== Escherichia coli mrdA – Peptidoglycan D,D-transpeptidase MrdA [P0AD65] ==

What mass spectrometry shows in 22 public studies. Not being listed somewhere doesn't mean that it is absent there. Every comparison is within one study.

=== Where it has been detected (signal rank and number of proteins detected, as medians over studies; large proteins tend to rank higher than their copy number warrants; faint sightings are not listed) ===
cultured cells (Escherichia coli with Escherichia virus T7) [no. 690 of 2700 (1 study)]
cultured cells [no. 1200 of 2100 (16 studies, middle half 910 to 1300)]
biofilm [no. 1400 of 2400 (1 study)]

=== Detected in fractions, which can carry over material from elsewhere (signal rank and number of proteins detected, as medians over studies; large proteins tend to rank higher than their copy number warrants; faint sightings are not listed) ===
cultured cells, membrane vesicles, gradient fraction 4 [no. 88 of 2000 (1 study)]
cultured cells, membrane vesicles, gradient fraction 5 [no. 96 of 2000 (1 study)]
cultured cells, membrane vesicles, gradient fraction 6 [no. 110 of 2000 (1 study)]
cultured cells, membrane vesicles, gradient fraction 3 [no. 100 of 1600 (1 study)]
cultured cells, membrane vesicles, gradient fraction 7 [no. 140 of 2000 (1 study)]
cultured cells, membranes [no. 150 of 2000 (1 study)]
cultured cells, membrane vesicles, gradient fraction 11 [no. 210 of 1900 (1 study)]
cultured cells, membrane vesicles, gradient fraction 8 [no. 220 of 2000 (1 study)]
cultured cells, membrane vesicles [no. 220 of 1500 (1 study)]

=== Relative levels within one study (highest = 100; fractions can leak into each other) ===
fractions of cultured cells: membrane vesicles, gradient fraction 4 100, membrane vesicles, gradient fraction 5 84, membrane vesicles, gradient fraction 3 79, membrane vesicles, gradient fraction 6 70, down to membrane vesicles 40
fractions of cultured cells: Tris/SDS-soluble fraction 100, Tris/Triton X-100-soluble fraction 19

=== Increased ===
TMN-selected variant TMN_2 vs parental strain, both water controls [biofilms of Escherichia coli variant TMN_2 derived from strain Ec1655 vs biofilms of Escherichia coli strain Ec1655]: 1.8× (n=4)
90 min outgrowth vs stationary phase (0 min) [Escherichia coli K-12 cells growing in LB]: 5.9× (n=2)
nitroxoline-resistant mutant M1 vs wild type [Escherichia coli ATCC 25922 grown to early stationary phase in Mueller-Hinton broth]: 1.8× (n=4)
nitroxoline-resistant mutant M10 vs wild type [Escherichia coli ATCC 25922 grown to early stationary phase in Mueller-Hinton broth]: 2× (n=4)
lon E240K suppressor vs rnpA49 parent, both at 40 C [Escherichia coli K-12 MG1655 cultures]: 1.5× (n=2)
5x rnpA49 amplification vs rnpA49 parent, both at 40 C [Escherichia coli K-12 MG1655 cultures]: 1.7× (n=2)

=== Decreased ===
Resc4 expression vs natural metC expression [soluble fraction of E. coli delta metC cells grown in minimal medium to stationary phase]: quantified only in metC soluble (n=3)

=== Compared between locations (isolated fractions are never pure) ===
Tris/SDS-soluble fraction vs Tris-soluble fraction [Escherichia coli K-12 MG1655 cells grown in LB to early stationary phase]: quantified only in SDS-soluble (n=3)